**Protein content of primary adipocytes from human white adipose tissue (rows 1–294 of 4416)**

Primary adipocytes were obtained from human white adipose tissue and analysed by label-free mass spectrometry. Adipocytes store triglyceride in a large lipid droplet and carry the enzymes for fatty acid uptake, synthesis, storage and release.

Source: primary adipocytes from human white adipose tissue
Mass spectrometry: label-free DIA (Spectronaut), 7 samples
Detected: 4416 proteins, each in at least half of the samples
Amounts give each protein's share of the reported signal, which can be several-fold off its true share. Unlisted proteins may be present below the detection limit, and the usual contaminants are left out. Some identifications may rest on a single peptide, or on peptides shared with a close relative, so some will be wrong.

AOC3 – Amine oxidase [copper-containing] 3 [Q16853] [2.8%]
ANXA2 – Annexin A2 [P07355] [2.3%]
S100A10 – Protein S100-A10 [P60903] [2.2%]
PLIN4 – Isoform of Q96Q06, Perilipin-4 [A0A0J9YXN7] [1.9%]
MGST1 – Microsomal glutathione S-transferase 1 [P10620] [1.7%]
ATP5F1B – ATP synthase F(1) complex subunit beta, mitochondrial [P06576] [1.6%]
ACTB/ACTG1 – Actin, cytoplasmic 1 [P60709] [1.5%]
FABP4 – Fatty acid-binding protein, adipocyte [P15090] [1.3%]
ATP5F1A – ATP synthase F(1) complex subunit alpha, mitochondrial [P25705] [1.3%]
PRDX6 – Peroxiredoxin-6 [P30041] [1.1%]
VIM – Vimentin [P08670] [1.1%]
MAOB – Amine oxidase [flavin-containing] B [P27338] [1%]
CAV1 – Caveolin-1 [Q03135] [0.95%]
ANXA6 – Annexin A6 [P08133] [0.87%]
CAVIN1 – Caveolae-associated protein 1 [Q6NZI2] [0.84%]
EHD2 – EH domain-containing protein 2 [Q9NZN4] [0.83%]
H4C1 – Histone H4 [P62805] [0.81%]
TUBB – Tubulin beta chain [P07437] [0.75%]
CYB5R3 – NADH-cytochrome b5 reductase 3 [P00387] [0.73%]
ANXA5 – Annexin A5 [P08758] [0.71%]
ANXA1 – Annexin A1 [P04083] [0.7%]
PLIN1 – Perilipin-1 [O60240] [0.7%]
EPHX1 – Epoxide hydrolase 1 [P07099] [0.69%]
LDHB – L-lactate dehydrogenase B chain [P07195] [0.64%]
ALB – Albumin [P02768] [0.63%]
TUBA1A – Tubulin alpha-1A chain [Q71U36] [0.6%]
GPD1 – Glycerol-3-phosphate dehydrogenase [NAD(+)], cytoplasmic [P21695] [0.58%]
ALDH2 – Aldehyde dehydrogenase, mitochondrial [P05091] [0.55%]
HADH – Hydroxyacyl-coenzyme A dehydrogenase, mitochondrial [Q16836] [0.5%]
FASN – Fatty acid synthase [P49327] [0.49%]
CD36 – Platelet glycoprotein 4 [P16671] [0.49%]
VCL – Vinculin [P18206] [0.48%]
SPTAN1 – Isoform of Q13813, Spectrin alpha chain, non-erythrocytic 1 [A0A0D9SGF6] [0.47%]
YWHAZ – 14-3-3 protein zeta/delta [P63104] [0.46%]
RPS27A – Ubiquitin-ribosomal protein eS31 fusion protein [P62979] [0.46%]
LDHA – L-lactate dehydrogenase A chain [P00338] [0.45%]
PRXL2A – Peroxiredoxin-like 2A [Q9BRX8] [0.45%]
MYO1C – Unconventional myosin-Ic [O00159] [0.44%]
GAPDH – Glyceraldehyde-3-phosphate dehydrogenase [P04406] [0.43%]
EEF1A1 – Elongation factor 1-alpha 1 [P68104] [0.41%]
ALDOA – Fructose-bisphosphate aldolase A [P04075] [0.41%]
PGD – 6-phosphogluconate dehydrogenase, decarboxylating [P52209] [0.4%]
FHL1 – Four and a half LIM domains protein 1 [Q13642] [0.39%]
ADIRF – Adipogenesis regulatory factor [Q15847] [0.38%]
CPT2 – Carnitine O-palmitoyltransferase 2, mitochondrial [P23786] [0.35%]
CAVIN3 – Caveolae-associated protein 3 [Q969G5] [0.35%]
ACTN1 – Alpha-actinin-1 [P12814] [0.35%]
CRYAB – Alpha-crystallin B chain [P02511] [0.34%]
ACSL1 – Long-chain-fatty-acid--CoA ligase 1 [P33121] [0.34%]
RAP1B – Ras-related protein Rap-1b [P61224] [0.33%]
RTN4 – Reticulon-4 [Q9NQC3] [0.33%]
OR1M1 – Olfactory receptor 1M1 [Q8NGA1] [0.32%]
P4HB – Protein disulfide-isomerase [P07237] [0.31%]
HSPB1 – Heat shock protein beta-1 [P04792] [0.31%]
MDH2 – Malate dehydrogenase, mitochondrial [P40926] [0.31%]
HSP90B1 – Endoplasmin [P14625] [0.3%]
SLC25A4 – ADP/ATP translocase 1 [P12235] [0.3%]
MAOA – Amine oxidase [flavin-containing] A [P21397] [0.3%]
PRDX1 – Peroxiredoxin-1 [Q06830] [0.29%]
NDUFC2 – NADH dehydrogenase [ubiquinone] 1 subunit C2 [O95298] [0.29%]
CALM1/CALM2/CALM3 – Calmodulin-1 [P0DP23] [0.29%]
YWHAE – 14-3-3 protein epsilon [P62258] [0.29%]
RAB1B – Ras-related protein Rab-1B [Q9H0U4] [0.28%]
MMRN1 – Multimerin-1 [Q13201] [0.28%]
RDX – Radixin [P35241] [0.28%]
APMAP – Adipocyte plasma membrane-associated protein [Q9HDC9] [0.28%]
MDH1 – Malate dehydrogenase, cytoplasmic [P40925] [0.27%]
SPTBN1 – Spectrin beta chain, non-erythrocytic 1 [Q01082] [0.27%]
IDH1 – Isocitrate dehydrogenase [NADP] cytoplasmic [O75874] [0.27%]
S100B – Protein S100-B [P04271] [0.27%]
HBA1 – Hemoglobin subunit alpha [P69905] [0.26%]
HSPA8 – Heat shock cognate 71 kDa protein [P11142] [0.26%]
GNB2 – Guanine nucleotide-binding protein G(I)/G(S)/G(T) subunit beta-2 [P62879] [0.26%]
LMNA – Prelamin-A/C [P02545] [0.25%]
ENO1 – Alpha-enolase [P06733] [0.24%]
PPIA – Peptidyl-prolyl cis-trans isomerase A [P62937] [0.24%]
CES1 – Liver carboxylesterase 1 [P23141] [0.23%]
LGALS1 – Galectin-1 [P09382] [0.23%]
CYB5A – Cytochrome b5 [P00167] [0.22%]
MGLL – Monoglyceride lipase [Q99685] [0.22%]
TLN1 – Talin-1 [Q9Y490] [0.22%]
HSP90AA1 – Heat shock protein HSP 90-alpha [P07900] [0.22%]
ITGB1 – Integrin beta-1 [P05556] [0.21%]
S100A1 – Protein S100-A1 [P23297] [0.21%]
SAR1B – Small COPII coat GTPase SAR1B [Q9Y6B6] [0.2%]
CLTC – Clathrin heavy chain 1 [Q00610] [0.2%]
CS – Citrate synthase, mitochondrial [O75390] [0.2%]
ADH1B – All-trans-retinol dehydrogenase [NAD(+)] ADH1B [P00325] [0.2%]
HADHA – Trifunctional enzyme subunit alpha, mitochondrial [P40939] [0.2%]
SYNGAP1 – Ras/Rap GTPase-activating protein SynGAP [Q96PV0] [0.2%]
HIF1AN – Hypoxia-inducible factor 1-alpha inhibitor [Q9NWT6] [0.19%]
RTN3 – Reticulon-3 [O95197] [0.19%]
CAT – Catalase [P04040] [0.19%]
LIPE – Hormone-sensitive lipase [Q05469] [0.19%]
H2BC12/H2BC12L/H2BC5/… – Histone H2B type 1-K [O60814] [0.19%]
HSPE1 – 10 kDa heat shock protein, mitochondrial [P61604] [0.19%]
MIF – Macrophage migration inhibitory factor [P14174] [0.18%]
RAB7A – Ras-related protein Rab-7a [P51149] [0.18%]
PPIB – Peptidyl-prolyl cis-trans isomerase B [P23284] [0.18%]
HBB – Hemoglobin subunit beta [P68871] [0.18%]
SLC25A1 – Tricarboxylate transport protein, mitochondrial [P53007] [0.17%]
PHGDH – D-3-phosphoglycerate dehydrogenase [O43175] [0.17%]
TLN2 – Talin-2 [Q9Y4G6] [0.17%]
PLCL2 – Inactive phospholipase C-like protein 2 [Q9UPR0] [0.17%]
MPEG1 – Macrophage-expressed gene 1 protein [Q2M385] [0.17%]
GNAI1 – Guanine nucleotide-binding protein G(i) subunit alpha-1 [P63096] [0.17%]
CAVIN2 – Caveolae-associated protein 2 [O95810] [0.17%]
ACOT2 – Acyl-coenzyme A thioesterase 2, mitochondrial [P49753] [0.17%]
AHNAK – Neuroblast differentiation-associated protein AHNAK [Q09666] [0.17%]
SOD1 – Superoxide dismutase [Cu-Zn] [P00441] [0.16%]
RET – Proto-oncogene tyrosine-protein kinase receptor Ret [P07949] [0.16%]
ASAH1 – Acid ceramidase [Q13510] [0.16%]
PRDX3 – Thioredoxin-dependent peroxide reductase, mitochondrial [P30048] [0.15%]
FAH – Fumarylacetoacetase [P16930] [0.15%]
FERMT2 – Fermitin family homolog 2 [Q96AC1] [0.15%]
ARL6IP5 – PRA1 family protein 3 [O75915] [0.15%]
TNS1 – Isoform of Q9HBL0, Tensin-1 [A0A2R8Y4T1] [0.15%]
CD151 – CD151 antigen [P48509] [0.15%]
ASPH – Aspartyl/asparaginyl beta-hydroxylase [Q12797] [0.15%]
ALDH9A1 – 4-trimethylaminobutyraldehyde dehydrogenase [P49189] [0.15%]
ARF4 – ADP-ribosylation factor 4 [P18085] [0.15%]
ACAA2 – 3-ketoacyl-CoA thiolase, mitochondrial [P42765] [0.15%]
RAB11B – Ras-related protein Rab-11B [Q15907] [0.15%]
PGK1 – Phosphoglycerate kinase 1 [P00558] [0.15%]
TKT – Transketolase [P29401] [0.14%]
ACADVL – Very long-chain specific acyl-CoA dehydrogenase, mitochondrial [P49748] [0.14%]
PGRMC1 – Membrane-associated progesterone receptor component 1 [O00264] [0.14%]
CALR – Calreticulin [P27797] [0.14%]
TPI1 – Triosephosphate isomerase [P60174] [0.14%]
SELENBP1 – Methanethiol oxidase [Q13228] [0.14%]
ACAT1 – Acetyl-CoA acetyltransferase, mitochondrial [P24752] [0.14%]
HSPA1A/HSPA1B – Heat shock 70 kDa protein 1A [P0DMV8] [0.14%]
ATP5PO – ATP synthase peripheral stalk subunit OSCP, mitochondrial [P48047] [0.14%]
DLST – Dihydrolipoyllysine-residue succinyltransferase component of 2-oxoglutarate dehydrogenase complex, mitochondrial [P36957] [0.13%]
HSPA9 – Stress-70 protein, mitochondrial [P38646] [0.13%]
ETFB – Electron transfer flavoprotein subunit beta [P38117] [0.13%]
LAMB2 – Laminin subunit beta-2 [P55268] [0.13%]
PDXK – Pyridoxal kinase [O00764] [0.13%]
YWHAG – 14-3-3 protein gamma [P61981] [0.13%]
CAV2 – Caveolin-2 [P51636] [0.13%]
HSPB6 – Heat shock protein beta-6 [O14558] [0.12%]
CFL1 – Cofilin-1 [P23528] [0.12%]
DDT – D-dopachrome decarboxylase [P30046] [0.12%]
CREBZF – CREB/ATF bZIP transcription factor [Q9NS37] [0.12%]
RPS9 – Small ribosomal subunit protein uS4 [P46781] [0.12%]
NID1 – Nidogen-1 [P14543] [0.12%]
PDIA3 – Protein disulfide-isomerase A3 [P30101] [0.12%]
RAB5C – Ras-related protein Rab-5C [P51148] [0.12%]
ACO2 – Aconitate hydratase, mitochondrial [Q99798] [0.11%]
MTHFD1 – C-1-tetrahydrofolate synthase, cytoplasmic [P11586] [0.11%]
COX7C – Cytochrome c oxidase subunit 7C, mitochondrial [P15954] [0.11%]
PYGB – Glycogen phosphorylase, brain form [P11216] [0.11%]
GBE1 – 1,4-alpha-glucan-branching enzyme [Q04446] [0.11%]
ACOT1 – Acyl-coenzyme A thioesterase 1 [Q86TX2] [0.11%]
IDH2 – Isocitrate dehydrogenase [NADP], mitochondrial [P48735] [0.11%]
HNRNPA2B1 – Heterogeneous nuclear ribonucleoproteins A2/B1 [P22626] [0.11%]
H1-4 – Histone H1.4 [P10412] [0.11%]
RETSAT – All-trans-retinol 13,14-reductase [Q6NUM9] [0.11%]
GDI2 – Rab GDP dissociation inhibitor beta [P50395] [0.11%]
SLC25A3 – Solute carrier family 25 member 3 [Q00325] [0.11%]
AKR1C2 – Aldo-keto reductase family 1 member C2 [P52895] [0.11%]
GPX1 – Glutathione peroxidase 1 [P07203] [0.11%]
BCAP31 – B-cell receptor-associated protein 31 [P51572] [0.11%]
ACO1 – Cytoplasmic aconitate hydratase [P21399] [0.11%]
CACNG6 – Voltage-dependent calcium channel gamma-6 subunit [Q9BXT2] [0.11%]
H2AC4/H2AC7/H2AC25 – Histone H2A type 1-B/E [P04908] [0.1%]
EPB41L2 – Band 4.1-like protein 2 [O43491] [0.1%]
DBI – Acyl-CoA-binding protein [P07108] [0.1%]
EEF2 – Elongation factor 2 [P13639] [0.1%]
TPM4 – Tropomyosin alpha-4 chain [P67936] [0.1%]
PARK7 – Parkinson disease protein 7 [Q99497] [0.1%]
ALDH6A1 – Methylmalonate-semialdehyde/malonate-semialdehyde dehydrogenase [acylating], mitochondrial [Q02252] [0.099%]
COX7A2 – Cytochrome c oxidase subunit 7A2, mitochondrial [P14406] [0.099%]
COL6A3 – Collagen alpha-3(VI) chain [P12111] [0.099%]
FLNA – Filamin-A [P21333] [0.098%]
ATP5PD – ATP synthase peripheral stalk subunit d, mitochondrial [O75947] [0.098%]
MSN – Moesin [P26038] [0.097%]
CALB2 – Calretinin [P22676] [0.097%]
MT-CO2 – Cytochrome c oxidase subunit 2 [P00403] [0.097%]
ECHS1 – Enoyl-CoA hydratase, mitochondrial [P30084] [0.097%]
VCP – Transitional endoplasmic reticulum ATPase [P55072] [0.096%]
CAPZA2 – F-actin-capping protein subunit alpha-2 [P47755] [0.096%]
PYGL – Glycogen phosphorylase, liver form [P06737] [0.095%]
S100A4 – Protein S100-A4 [P26447] [0.094%]
SAR1A – Small COPII coat GTPase SAR1A [Q9NR31] [0.094%]
ABHD5 – 1-acylglycerol-3-phosphate O-acyltransferase ABHD5 [Q8WTS1] [0.094%]
TMEM43 – Transmembrane protein 43 [Q9BTV4] [0.093%]
ILK – Scaffold protein ILK [Q13418] [0.092%]
ESYT1 – Extended synaptotagmin-1 [Q9BSJ8] [0.092%]
CKB – Creatine kinase B-type [P12277] [0.092%]
ATP5MF-PTCD1 – ATP5MF-PTCD1 readthrough, PPR_long domain-containing protein [G3V325] [0.092%]
PRKAR2B – cAMP-dependent protein kinase type II-beta regulatory subunit [P31323] [0.091%]
CNOT3 – CCR4-NOT transcription complex subunit 3 [O75175] [0.091%]
PGM1 – Phosphoglucomutase-1 [P36871] [0.087%]
TTR – Transthyretin [P02766] [0.087%, found in 6 of 7]
PFN1 – Profilin-1 [P07737] [0.087%]
PRDX5 – Peroxiredoxin-5, mitochondrial [P30044] [0.087%]
RRAS – Ras-related protein R-Ras [P10301] [0.086%]
ALDH3A2 – Aldehyde dehydrogenase family 3 member A2 [P51648] [0.086%]
SUCLG2 – Succinate--CoA ligase [GDP-forming] subunit beta, mitochondrial [Q96I99] [0.086%]
GLO1 – Lactoylglutathione lyase [Q04760] [0.085%]
PHB1 – Prohibitin 1 [P35232] [0.085%]
PCYOX1 – Prenylcysteine oxidase 1 [Q9UHG3] [0.085%]
GANAB – Neutral alpha-glucosidase AB [Q14697] [0.084%]
TMSB4X – Thymosin beta-4 [P62328] [0.084%]
SDHA – Succinate dehydrogenase [ubiquinone] flavoprotein subunit, mitochondrial [P31040] [0.084%]
ETFA – Electron transfer flavoprotein subunit alpha, mitochondrial [P13804] [0.084%]
PHB2 – Prohibitin-2 [Q99623] [0.083%]
COX4I1 – Cytochrome c oxidase subunit 4 isoform 1, mitochondrial [P13073] [0.083%]
RDH5 – Retinol dehydrogenase 5 [Q92781] [0.083%]
CSTB – Cystatin-B [P04080] [0.082%]
SOD2 – Superoxide dismutase [Mn], mitochondrial [P04179] [0.082%]
LGALS3 – Galectin-3 [P17931] [0.079%]
PEBP1 – Phosphatidylethanolamine-binding protein 1 [P30086] [0.078%]
HSPD1 – 60 kDa heat shock protein, mitochondrial [P10809] [0.077%]
RHOA – Transforming protein RhoA [P61586] [0.077%]
GPI – Glucose-6-phosphate isomerase [P06744] [0.076%]
COL6A1 – Collagen alpha-1(VI) chain [P12109] [0.076%]
AK2 – Adenylate kinase 2, mitochondrial [P54819] [0.075%]
CANX – Calnexin [P27824] [0.074%]
RAB10 – Ras-related protein Rab-10 [P61026] [0.074%]
PGAM1 – Phosphoglycerate mutase 1 [P18669] [0.074%]
HSPA5 – Endoplasmic reticulum chaperone BiP [P11021] [0.073%]
RPS25 – Small ribosomal subunit protein eS25 [P62851] [0.072%]
ATP5PB – ATP synthase peripheral stalk subunit b, mitochondrial [P24539] [0.071%]
RAB1A – Ras-related protein Rab-1A [P62820] [0.071%]
ATP2A2 – Sarcoplasmic/endoplasmic reticulum calcium ATPase 2 [P16615] [0.071%]
CALU – Calumenin [O43852] [0.07%]
VDAC1 – Non-selective voltage-gated ion channel VDAC1 [P21796] [0.069%]
TPT1 – Translationally-controlled tumor protein [P13693] [0.068%]
HNRNPK – Heterogeneous nuclear ribonucleoprotein K [P61978] [0.068%]
MYH9 – Myosin-9 [P35579] [0.068%]
UQCRC2 – Cytochrome b-c1 complex subunit 2, mitochondrial [P22695] [0.068%]
LAMC1 – Laminin subunit gamma-1 [P11047] [0.068%]
QDPR – Dihydropteridine reductase [P09417] [0.068%]
PCBP1 – Poly(rC)-binding protein 1 [Q15365] [0.068%]
ABHD14B – Putative protein-lysine deacylase ABHD14B [Q96IU4] [0.068%]
IDH3A – Isocitrate dehydrogenase [NAD] subunit alpha, mitochondrial [P50213] [0.067%]
PC – Pyruvate carboxylase, mitochondrial [P11498] [0.067%]
MYL12A – Myosin regulatory light chain 12A [P19105] [0.067%]
ENO3 – Beta-enolase [P13929] [0.066%]
DYNC1H1 – Cytoplasmic dynein 1 heavy chain 1 [Q14204] [0.065%]
ANXA7 – Annexin A7 [P20073] [0.065%]
MAL2 – Protein MAL2 [Q969L2] [0.065%]
METAP1D – Methionine aminopeptidase 1D, mitochondrial [Q6UB28] [0.065%, found in 6 of 7]
ME1 – NADP-dependent malic enzyme [P48163] [0.065%]
DHX57 – Putative ATP-dependent RNA helicase DHX57 [Q6P158] [0.064%]
COX5B – Cytochrome c oxidase subunit 5B, mitochondrial [P10606] [0.064%]
ACTR3B – Actin-related protein 3B [Q9P1U1] [0.063%, found in 6 of 7]
DLAT – Dihydrolipoyllysine-residue acetyltransferase component of pyruvate dehydrogenase complex, mitochondrial [P10515] [0.063%]
IQGAP1 – Ras GTPase-activating-like protein IQGAP1 [P46940] [0.063%]
BLVRB – Flavin reductase (NADPH) [P30043] [0.063%]
ITGA7 – Integrin alpha-7 [Q13683] [0.062%]
EHD1 – EH domain-containing protein 1 [Q9H4M9] [0.061%]
AGPAT2 – 1-acyl-sn-glycerol-3-phosphate acyltransferase beta [O15120] [0.061%]
ATP5F1C – ATP synthase F(1) complex subunit gamma, mitochondrial [P36542] [0.061%]
GNAS – Guanine nucleotide-binding protein G(s) subunit alpha isoforms short [P63092] [0.061%]
GLUD1 – Glutamate dehydrogenase 1, mitochondrial [P00367] [0.061%]
COL6A2 – Collagen alpha-2(VI) chain [P12110] [0.06%]
RELA – Isoform of Q04206, RHD domain-containing protein [Q2TAM5] [0.06%]
TRARG1 – Trafficking regulator of GLUT4 1 [Q8IXB3] [0.06%]
AK1 – Adenylate kinase isoenzyme 1 [P00568] [0.059%]
UBE2V1 – Ubiquitin-conjugating enzyme E2 variant 1 [Q13404] [0.059%]
FHIP2B – FHF complex subunit HOOK-interacting protein 2B [Q86V87] [0.059%]
PRKCSH – Glucosidase 2 subunit beta [P14314] [0.059%]
TUFM – Elongation factor Tu, mitochondrial [P49411] [0.058%]
TMT1A – Thiol S-methyltransferase TMT1A [Q9H8H3] [0.058%]
NDUFS1 – NADH-ubiquinone oxidoreductase 75 kDa subunit, mitochondrial [P28331] [0.058%]
ADH5 – Alcohol dehydrogenase class-3 [P11766] [0.058%]
EIF5A – Eukaryotic translation initiation factor 5A-1 [P63241] [0.058%]
LMAN2 – Vesicular integral-membrane protein VIP36 [Q12907] [0.057%]
COX7A1 – Cytochrome c oxidase subunit 7A1, mitochondrial [P24310] [0.057%]
CTSD – Cathepsin D [P07339] [0.056%]
TECR – Very-long-chain enoyl-CoA reductase [Q9NZ01] [0.056%]
RPL10 – Large ribosomal subunit protein uL16 [P27635] [0.056%]
ARHGDIA – Rho GDP-dissociation inhibitor 1 [P52565] [0.056%]
STIP1 – Stress-induced-phosphoprotein 1 [P31948] [0.056%]
S100A13 – Protein S100-A13 [Q99584] [0.056%]
SMTN – Smoothelin [P53814] [0.055%, found in 6 of 7]
RPLP0 – Large ribosomal subunit protein uL10 [P05388] [0.054%]
NDUFA4 – Cytochrome c oxidase subunit NDUFA4 [O00483] [0.054%]
RPS19 – Small ribosomal subunit protein eS19 [P39019] [0.054%]
SUCLA2 – Succinate--CoA ligase [ADP-forming] subunit beta, mitochondrial [Q9P2R7] [0.054%]
ANXA11 – Annexin A11 [P50995] [0.054%]
LANCL1 – Glutathione S-transferase LANCL1 [O43813] [0.054%]
CCT8 – T-complex protein 1 subunit theta [P50990] [0.053%]
MGST3 – Glutathione S-transferase 3, mitochondrial [O14880] [0.053%]
RPS20 – Small ribosomal subunit protein uS10 [P60866] [0.053%]
ARHGAP45 – Rho GTPase-activating protein 45 [Q92619] [0.053%]
ADH1C – Alcohol dehydrogenase 1C [P00326] [0.053%]
LAMB1 – Laminin subunit beta-1 [P07942] [0.053%]
RNH1 – Ribonuclease inhibitor [P13489] [0.053%]
PGRMC2 – Membrane-associated progesterone receptor component 2 [O15173] [0.053%]
ERAP1 – Endoplasmic reticulum aminopeptidase 1 [Q9NZ08] [0.053%]

Lipid droplet and lipid-handling proteins rank high, including PLIN4, PLIN1, FABP4, GPD1, FASN, ACSL1, CPT2 and HADH. The caveolar proteins CAV1, CAVIN1, CAVIN3 and EHD2 reflect the dense caveolae of the adipocyte plasma membrane. Albumin is likely carried over from serum or isolation buffer.